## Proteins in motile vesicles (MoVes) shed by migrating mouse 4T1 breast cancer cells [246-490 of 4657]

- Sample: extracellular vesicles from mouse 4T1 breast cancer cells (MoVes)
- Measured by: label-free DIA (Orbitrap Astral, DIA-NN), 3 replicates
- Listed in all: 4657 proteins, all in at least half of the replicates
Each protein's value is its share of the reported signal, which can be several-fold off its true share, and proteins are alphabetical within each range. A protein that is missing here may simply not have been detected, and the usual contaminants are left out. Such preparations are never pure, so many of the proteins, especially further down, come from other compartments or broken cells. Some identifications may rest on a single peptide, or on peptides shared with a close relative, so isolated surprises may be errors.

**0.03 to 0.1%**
- Acad9 – Complex I assembly factor ACAD9, mitochondrial | usual location: mitochondrion
- Acadvl – Very long-chain specific acyl-CoA dehydrogenase, mitochondrial | usual location: mitochondrion
- Acat1 – Acetyl-CoA acetyltransferase, mitochondrial | usual location: mitochondrion
- Acot9 – Acyl-coenzyme A thioesterase 9, mitochondrial | usual location: mitochondrion
- Actbl2 – Beta-actin-like protein 2 | usual location: cytoplasm and cytoskeleton
- Adam15 – Disintegrin and metalloproteinase domain-containing protein 15 | usual location: endomembrane system and cell junction
- Adpgk – ADP-dependent glucokinase | usual location: secreted
- Aga – N(4)-(beta-N-acetylglucosaminyl)-L-asparaginase | usual location: lysosome
- Aifm1 – Apoptosis-inducing factor 1, mitochondrial | usual location: mitochondrion and cytoplasm
- Ak2 – Adenylate kinase 2, mitochondrial | usual location: mitochondrion
- Aldh5a1 – Succinate-semialdehyde dehydrogenase, mitochondrial | usual location: mitochondrion
- Ap2a1 – AP-2 complex subunit alpha-1 | usual location: cell membrane and membrane
- Ap2b1 – AP-2 complex subunit beta | usual location: cell membrane and membrane
- Ap2m1 – AP-2 complex subunit mu | usual location: cell membrane and membrane
- Aph1a – Gamma-secretase subunit APH-1A | usual location: endoplasmic reticulum and Golgi
- Apmap – Adipocyte plasma membrane-associated protein | usual location: membrane
- Arf3 – ADP-ribosylation factor 3 | usual location: Golgi and cytoplasm
- Arsb – Arylsulfatase B | usual location: lysosome and cell surface
- Asph – Aspartyl/asparaginyl beta-hydroxylase | usual location: endoplasmic reticulum and sarcoplasmic reticulum membrane
- Atp5f1c – ATP synthase F(1) complex subunit gamma, mitochondrial | usual location: mitochondrion
- Atp5f1d – ATP synthase F(1) complex subunit delta, mitochondrial | usual location: mitochondrion
- Atp5mj – ATP synthase F(0) complex subunit j, mitochondrial | usual location: mitochondrion
- Bak1 – Bcl-2 homologous antagonist/killer | usual location: mitochondrion
- Blmh – Bleomycin hydrolase | usual location: cytoplasm and cytoplasmic granule
- Bphl – Serine hydrolase BPHL | usual location: mitochondrion
- Bst2 – Bone marrow stromal antigen 2 | usual location: Golgi and cell membrane
- C3 – Complement C3 | usual location: secreted and cell surface
- Capza1 – F-actin-capping protein subunit alpha-1 | usual location: cytoplasm and cytoskeleton
- Capzb – F-actin-capping protein subunit beta | usual location: cytoplasm and cytoskeleton
- Cd276 – CD276 antigen | usual location: membrane
- Cd44 – CD44 antigen | usual location: cell membrane and cell projection
- Cd82 – CD82 antigen | usual location: cell membrane and cytoplasmic vesicle
- Cdc42 – Cell division control protein 42 homolog | usual location: cell membrane and midbody
- Cdh1 – Cadherin-1 | usual location: cell junction and adherens junction
- Cep57 – Centrosomal protein of 57 kDa | usual location: nucleus and cytoplasm
- Ckap4 – Cytoskeleton-associated protein 4 | usual location: endoplasmic reticulum and cell membrane
- Cldn4 – Claudin-4 | usual location: cell junction and tight junction
- Cldnd1 – Claudin domain-containing protein 1 | usual location: cell junction and tight junction
- Clic1 – Chloride intracellular channel protein 1 | usual location: nucleus and cytoplasm
- Clu – Clusterin | usual location: secreted and nucleus
- Col18a1 – Collagen alpha-1(XVIII) chain | usual location: secreted and extracellular space
- Colgalt1 – Procollagen galactosyltransferase 1 | usual location: endoplasmic reticulum
- Coq9 – Ubiquinone biosynthesis protein COQ9, mitochondrial | usual location: mitochondrion
- Cox6b1 – Cytochrome c oxidase subunit 6B1 | usual location: mitochondrion
- Cox7a2 – Cytochrome c oxidase subunit 7A2, mitochondrial | usual location: mitochondrion
- Cst3 – Cystatin-C | usual location: secreted
- Ctnna1 – Catenin alpha-1 | usual location: cytoplasm and cytoskeleton
- Ctsb – Cathepsin B | usual location: lysosome and melanosome
- Ctsc – Dipeptidyl peptidase 1 | usual location: lysosome
- Ctsl – Procathepsin L | usual location: lysosome and apical cell membrane
- Ctsz – Cathepsin Z | usual location: lysosome
- Cyb5r3 – NADH-cytochrome b5 reductase 3 | usual location: endoplasmic reticulum and mitochondrion
- Dad1 – Dolichyl-diphosphooligosaccharide--protein glycosyltransferase subunit DAD1 | usual location: endoplasmic reticulum
- Dag1 – Dystroglycan 1 | usual location: secreted and extracellular space
- Dhodh – Dihydroorotate dehydrogenase (quinone), mitochondrial | usual location: mitochondrion
- Dlat – Dihydrolipoyllysine-residue acetyltransferase component of pyruvate dehydrogenase complex, mitochondrial | usual location: mitochondrion
- Dnajc10 – DnaJ homolog subfamily C member 10 | usual location: endoplasmic reticulum
- Eef1a1 – Elongation factor 1-alpha 1 | usual location: cytoplasm and nucleus
- Eef1g – Elongation factor 1-gamma
- Eif5a – Eukaryotic translation initiation factor 5A-1 | usual location: cytoplasm and nucleus
- Emc1 – ER membrane protein complex subunit 1 | usual location: endoplasmic reticulum
- Eng – Endoglin | usual location: cell membrane
- Enpp4 – Bis(5'-adenosyl)-triphosphatase enpp4 | usual location: cell membrane
- Epha2 – Ephrin type-A receptor 2 | usual location: cell membrane and cell projection
- Ergic1 – Endoplasmic reticulum-Golgi intermediate compartment protein 1 | usual location: endoplasmic reticulum and Golgi
- Ermp1 – Endoplasmic reticulum metallopeptidase 1 | usual location: endoplasmic reticulum
- Erp44 – Endoplasmic reticulum resident protein 44 | usual location: endoplasmic reticulum
- Etfdh – Electron transfer flavoprotein-ubiquinone oxidoreductase, mitochondrial | usual location: mitochondrion
- Ethe1 – Persulfide dioxygenase ETHE1, mitochondrial | usual location: cytoplasm and nucleus
- Ezr – Ezrin | usual location: apical cell membrane and cell projection
- Fdx2 – Ferredoxin-2, mitochondrial | usual location: mitochondrion
- Fhit – Bis(5'-adenosyl)-triphosphatase | usual location: cytoplasm and nucleus
- Fkbp11 – Peptidyl-prolyl cis-trans isomerase FKBP11 | usual location: membrane
- Fkbp9 – Peptidyl-prolyl cis-trans isomerase FKBP9 | usual location: endoplasmic reticulum
- Flnc – Filamin-C | usual location: cytoplasm and membrane
- FRRS1 – Ferric-chelate reductase 1 | usual location: membrane
- Fxn – Frataxin, mitochondrial | usual location: mitochondrion and cytoplasm
- Gabarapl2 – Gamma-aminobutyric acid receptor-associated protein-like 2 | usual location: cytoplasmic vesicle and autophagosome
- Galns – N-acetylgalactosamine-6-sulfatase | usual location: lysosome
- Galnt1 – Polypeptide N-acetylgalactosaminyltransferase 1 | usual location: Golgi and secreted
- Galnt2 – Polypeptide N-acetylgalactosaminyltransferase 2 | usual location: Golgi and secreted
- Galnt3 – Polypeptide N-acetylgalactosaminyltransferase 3 | usual location: Golgi
- Galnt7 – N-acetylgalactosaminyltransferase 7 | usual location: Golgi
- Gapdh – Glyceraldehyde-3-phosphate dehydrogenase | usual location: cytoplasm and cytosol
- Gdi2 – Rab GDP dissociation inhibitor beta | usual location: cytoplasm and membrane
- Gfm1 – Elongation factor G, mitochondrial | usual location: mitochondrion
- Gls – Glutaminase kidney isoform, mitochondrial | usual location: mitochondrion and cytoplasm
- Gns – N-acetylglucosamine-6-sulfatase | usual location: lysosome
- Got1 – Aspartate aminotransferase, cytoplasmic | usual location: cytoplasm
- Gprc5a – Retinoic acid-induced protein 3 | usual location: cell membrane
- Grhpr – Glyoxylate reductase/hydroxypyruvate reductase
- H2-L – H-2 class I histocompatibility antigen, L-D alpha chain | usual location: membrane
- Hadha – Trifunctional enzyme subunit alpha, mitochondrial | usual location: mitochondrion
- Hadhb – Trifunctional enzyme subunit beta, mitochondrial | usual location: mitochondrion and endoplasmic reticulum
- Hexb – Beta-hexosaminidase subunit beta | usual location: lysosome and cytoplasmic vesicle
- Hibadh – 3-hydroxyisobutyrate dehydrogenase, mitochondrial | usual location: mitochondrion
- Hk1 – Hexokinase-1 | usual location: mitochondrion and cytoplasm
- Hm13 – Signal peptide peptidase | usual location: endoplasmic reticulum and membrane
- Hs2st1 – Heparan sulfate 2-O-sulfotransferase 1 | usual location: Golgi
- Hsd17b4 – Peroxisomal multifunctional enzyme type 2 | usual location: peroxisome
- Hsp90aa1 – Heat shock protein HSP 90-alpha | usual location: nucleus and cytoplasm
- Hspa13 – Heat shock 70 kDa protein 13 | usual location: microsome and endoplasmic reticulum
- Hspg2 – Basement membrane-specific heparan sulfate proteoglycan core protein | usual location: secreted and extracellular space
- Ide – Insulin-degrading enzyme | usual location: cytoplasm and cytosol
- Idh2 – Isocitrate dehydrogenase [NADP], mitochondrial | usual location: mitochondrion
- Ifngr1 – Interferon gamma receptor 1 | usual location: cell membrane
- Iqgap1 – Ras GTPase-activating-like protein IQGAP1 | usual location: cell membrane and nucleus
- Itgb6 – Integrin beta-6 | usual location: cell membrane and cell junction
- Kif23 – Kinesin-like protein KIF23 | usual location: nucleus and cytoplasm
- Krt19 – Keratin, type I cytoskeletal 19
- Krt7 – Keratin, type II cytoskeletal 7
- Lama5 – Laminin subunit alpha-5 | usual location: secreted and extracellular space
- Lamc1 – Laminin subunit gamma-1 | usual location: secreted and extracellular space
- Lap3 – Cytosol aminopeptidase | usual location: cytoplasm
- Ldlr – Low-density lipoprotein receptor | usual location: cell membrane and membrane
- Letm1 – Mitochondrial proton/calcium exchanger protein | usual location: mitochondrion
- Lgals3 – Galectin-3 | usual location: cytoplasm and nucleus
- Ly75 – Lymphocyte antigen 75 | usual location: membrane
- Mal2 – Protein MAL2 | usual location: cell membrane and apical cell membrane
- Mcam – Cell surface glycoprotein MUC18 | usual location: membrane
- Mdh1 – Malate dehydrogenase, cytoplasmic | usual location: cytoplasm and cytosol
- Me2 – NAD-dependent malic enzyme, mitochondrial | usual location: mitochondrion
- Mesd – LRP chaperone MESD | usual location: endoplasmic reticulum
- Mgat2 – Alpha-1,6-mannosyl-glycoprotein 2-beta-N-acetylglucosaminyltransferase | usual location: Golgi
- Mgat4b – Alpha-1,3-mannosyl-glycoprotein 4-beta-N-acetylglucosaminyltransferase B | usual location: Golgi
- Mif – Macrophage migration inhibitory factor | usual location: secreted and cytoplasm
- Mmp14 – Matrix metalloproteinase-14 | usual location: cell membrane and melanosome
- Mogs – Mannosyl-oligosaccharide glucosidase | usual location: endoplasmic reticulum
- Mpdu1 – Mannose-P-dolichol utilization defect 1 protein | usual location: membrane
- Mpzl2 – Myelin protein zero-like protein 2 | usual location: membrane
- Mrpl39 – Large ribosomal subunit protein mL39 | usual location: mitochondrion
- Mrps16 – Small ribosomal subunit protein bS16m | usual location: mitochondrion
- Mrps17 – Small ribosomal subunit protein uS17m | usual location: mitochondrion
- Mrps22 – Small ribosomal subunit protein mS22 | usual location: mitochondrion
- Mrps35 – Small ribosomal subunit protein mS35 | usual location: mitochondrion
- Mrps5 – Small ribosomal subunit protein uS5m | usual location: mitochondrion
- Msln – Mesothelin | usual location: cell membrane and Golgi
- Mt-Cyb – Cytochrome b | usual location: mitochondrion
- Mtatp8 – ATP synthase F(0) complex subunit 8 | usual location: mitochondrion
- Mthfd2 – Bifunctional methylenetetrahydrofolate dehydrogenase/cyclohydrolase, mitochondrial | usual location: mitochondrion
- Ndufa10 – NADH dehydrogenase [ubiquinone] 1 alpha subcomplex subunit 10, mitochondrial | usual location: mitochondrion
- Ndufa13 – NADH dehydrogenase [ubiquinone] 1 alpha subcomplex subunit 13 | usual location: mitochondrion and nucleus
- Ndufb10 – NADH dehydrogenase [ubiquinone] 1 beta subcomplex subunit 10 | usual location: mitochondrion
- Ndufb3 – NADH dehydrogenase [ubiquinone] 1 beta subcomplex subunit 3 | usual location: mitochondrion
- Ndufb6 – NADH dehydrogenase [ubiquinone] 1 beta subcomplex subunit 6 | usual location: mitochondrion
- Ndufb8 – NADH dehydrogenase [ubiquinone] 1 beta subcomplex subunit 8, mitochondrial | usual location: mitochondrion
- Ndufb9 – NADH dehydrogenase [ubiquinone] 1 beta subcomplex subunit 9 | usual location: mitochondrion
- Ndufs2 – NADH dehydrogenase [ubiquinone] iron-sulfur protein 2, mitochondrial | usual location: mitochondrion
- Ndufs4 – NADH dehydrogenase [ubiquinone] iron-sulfur protein 4, mitochondrial | usual location: mitochondrion
- Ndufs7 – NADH dehydrogenase [ubiquinone] iron-sulfur protein 7, mitochondrial | usual location: mitochondrion
- Ndufv2 – NADH dehydrogenase [ubiquinone] flavoprotein 2, mitochondrial | usual location: mitochondrion
- Nectin2 – Nectin-2 | usual location: cell membrane
- Nfu1 – NFU1 iron-sulfur cluster scaffold homolog, mitochondrial | usual location: mitochondrion and cytoplasm
- Nomo1 – BOS complex subunit NOMO1 | usual location: endoplasmic reticulum
- Nt5dc3 – 5'-nucleotidase domain-containing protein 3
- Nucb1 – Nucleobindin-1 | usual location: Golgi and cytoplasm
- Ostc – Oligosaccharyltransferase complex subunit OSTC | usual location: endoplasmic reticulum and membrane
- Oxct1 – Succinyl-CoA:3-ketoacid coenzyme A transferase 1, mitochondrial | usual location: mitochondrion
- P4ha1 – Prolyl 4-hydroxylase subunit alpha-1 | usual location: endoplasmic reticulum
- Pcyox1 – Prenylcysteine oxidase 1 | usual location: lysosome
- Pcyox1l – Prenylcysteine oxidase 1-like | usual location: secreted
- Pdcd6ip – Programmed cell death 6-interacting protein | usual location: cytoplasm and cytosol
- Pdha1 – Pyruvate dehydrogenase E1 component subunit alpha, somatic form, mitochondrial | usual location: mitochondrion
- Pebp1 – Phosphatidylethanolamine-binding protein 1 | usual location: cytoplasm
- Pgam1 – Phosphoglycerate mutase 1
- Pgk1 – Phosphoglycerate kinase 1 | usual location: cytoplasm and cytosol
- Phyhip – Phytanoyl-CoA hydroxylase-interacting protein
- Pigs – GPI-anchor transamidase component PIGS | usual location: endoplasmic reticulum
- Pitrm1 – Presequence protease, mitochondrial | usual location: mitochondrion
- Pkm – Pyruvate kinase PKM | usual location: cytoplasm and nucleus
- Pla2g15 – Lysosomal phospholipase A and acyltransferase | usual location: secreted and lysosome
- Plch1 – 1-phosphatidylinositol 4,5-bisphosphate phosphodiesterase eta-1 | usual location: cytoplasm and membrane
- Plod3 – Multifunctional procollagen lysine hydroxylase and glycosyltransferase LH3 | usual location: rough endoplasmic reticulum and endoplasmic reticulum
- Plp2 – Proteolipid protein 2 | usual location: membrane
- Plpp2 – Phospholipid phosphatase 2 | usual location: membrane and cell membrane
- Pls3 – Plastin-3 | usual location: cytoplasm
- Pmpca – Mitochondrial-processing peptidase subunit alpha | usual location: mitochondrion
- Pnpt1 – Polyribonucleotide nucleotidyltransferase 1, mitochondrial | usual location: cytoplasm and mitochondrion
- Poglut1 – Protein O-glucosyltransferase 1 | usual location: endoplasmic reticulum
- Prdx2 – Peroxiredoxin-2 | usual location: cytoplasm
- Prdx5 – Peroxiredoxin-5, mitochondrial | usual location: mitochondrion and cytoplasm
- Psma1 – Proteasome subunit alpha type-1 | usual location: cytoplasm and nucleus
- Ptcd3 – Small ribosomal subunit protein mS39 | usual location: mitochondrion
- Ptk7 – Inactive tyrosine-protein kinase 7 | usual location: membrane and cell junction
- Rab7a – Ras-related protein Rab-7a | usual location: cytoplasmic vesicle and phagosome membrane
- Racgap1 – Rac GTPase-activating protein 1 | usual location: nucleus and cytoplasm
- Rcn1 – Reticulocalbin-1 | usual location: endoplasmic reticulum
- Rdx – Radixin | usual location: cell membrane and cytoplasm
- Rhoa – Transforming protein RhoA | usual location: cell membrane and cytoplasm
- Rpl10a – Large ribosomal subunit protein uL1 | usual location: cytoplasm
- Rtn4 – Reticulon-4 | usual location: endoplasmic reticulum and cell membrane
- Scarb2 – Lysosome membrane protein 2 | usual location: lysosome
- Sdcbp – Syntenin-1 | usual location: cell junction and focal adhesion
- Sdha – Succinate dehydrogenase [ubiquinone] flavoprotein subunit, mitochondrial | usual location: mitochondrion
- Sdhb – Succinate dehydrogenase [ubiquinone] iron-sulfur subunit, mitochondrial | usual location: mitochondrion
- Sec11a – Signal peptidase complex catalytic subunit SEC11A | usual location: endoplasmic reticulum
- Sec61b – Protein transport protein Sec61 subunit beta | usual location: endoplasmic reticulum
- Sfn – 14-3-3 protein sigma | usual location: cytoplasm and nucleus
- Sfxn3 – Sideroflexin-3 | usual location: mitochondrion
- Siae – Sialate O-acetylesterase | usual location: lysosome and cytoplasm
- Slc12a2 – Solute carrier family 12 member 2 | usual location: basolateral cell membrane
- Slc1a4 – Neutral amino acid transporter A | usual location: membrane and melanosome
- Slc25a1 – Tricarboxylate transport protein, mitochondrial | usual location: mitochondrion
- Slc25a11 – Mitochondrial 2-oxoglutarate/malate carrier protein | usual location: mitochondrion
- Slc25a13 – Electrogenic aspartate/glutamate antiporter SLC25A13, mitochondrial | usual location: mitochondrion
- Slc44a1 – Choline transporter-like protein 1 | usual location: cell membrane and mitochondrion
- Sod1 – Superoxide dismutase [Cu-Zn] | usual location: cytoplasm and nucleus
- Spcs1 – Signal peptidase complex subunit 1 | usual location: endoplasmic reticulum
- St14 – Suppressor of tumorigenicity 14 protein homolog | usual location: membrane
- Stoml2 – Stomatin-like protein 2, mitochondrial | usual location: cell membrane and mitochondrion
- Sypl1 – Synaptophysin-like protein 1 | usual location: cytoplasmic vesicle membrane and melanosome
- Tax1bp3 – Tax1-binding protein 3 | usual location: cytoplasm and nucleus
- Tfam – Transcription factor A, mitochondrial | usual location: mitochondrion and nucleus
- Thbs1 – Thrombospondin-1 | usual location: secreted and cell surface
- Timm44 – Mitochondrial import inner membrane translocase subunit TIM44 | usual location: mitochondrion
- Tm9sf4 – Transmembrane 9 superfamily member 4 | usual location: membrane and Golgi
- Tmem30a – Cell cycle control protein 50A | usual location: membrane and cell membrane
- Tmx1 – Thioredoxin-related transmembrane protein 1 | usual location: endoplasmic reticulum and mitochondrion
- Tmx3 – Protein disulfide-isomerase TMX3 | usual location: endoplasmic reticulum
- Tpm4 – Tropomyosin alpha-4 chain | usual location: cytoplasm and cytoskeleton
- Tuba1c – Tubulin alpha-1C chain | usual location: cytoplasm and cytoskeleton
- Txndc12 – Thioredoxin domain-containing protein 12 | usual location: endoplasmic reticulum
- Txnrd1 – Thioredoxin reductase 1, cytoplasmic | usual location: cytoplasm
- Uqcr10 – Cytochrome b-c1 complex subunit 9 | usual location: mitochondrion
- Uqcrq – Cytochrome b-c1 complex subunit 8 | usual location: mitochondrion
- Vat1 – Synaptic vesicle membrane protein VAT-1 homolog | usual location: cytoplasm and mitochondrion
- Vcl – Vinculin | usual location: cell membrane and cell junction
- Ywhab – 14-3-3 protein beta/alpha | usual location: cytoplasm and melanosome
- Ywhag – 14-3-3 protein gamma | usual location: cytoplasm and cytosol
- Ywhah – 14-3-3 protein eta | usual location: cytoplasm
- Ywhaq – 14-3-3 protein theta | usual location: cytoplasm
- Zmpste24 – CAAX prenyl protease 1 homolog | usual location: endoplasmic reticulum and nucleus

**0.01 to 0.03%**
- Cpt2 – Carnitine O-palmitoyltransferase 2, mitochondrial | usual location: mitochondrion
- Cyp51a1 – Lanosterol 14-alpha demethylase | usual location: endoplasmic reticulum and microsome membrane
- Dhrs7b – Dehydrogenase/reductase SDR family member 7B | usual location: endoplasmic reticulum
- Erlin1 – Erlin-1 | usual location: endoplasmic reticulum
- Itga5 – Integrin alpha-5 | usual location: cell membrane and cell junction
- Itgb5 – Integrin beta-5 | usual location: cell membrane
- Kras – GTPase KRas | usual location: cell membrane and endomembrane system
- Man1a1 – Mannosyl-oligosaccharide 1,2-alpha-mannosidase IA | usual location: Golgi
- Nasp – Nuclear autoantigenic sperm protein | usual location: cytoplasm and nucleus
- Ndufs8 – NADH dehydrogenase [ubiquinone] iron-sulfur protein 8, mitochondrial | usual location: mitochondrion
- Spcs3 – Signal peptidase complex subunit 3 | usual location: endoplasmic reticulum
- Tmed4 – Transmembrane emp24 domain-containing protein 4 | usual location: endoplasmic reticulum
- Txn – Thioredoxin | usual location: nucleus and cytoplasm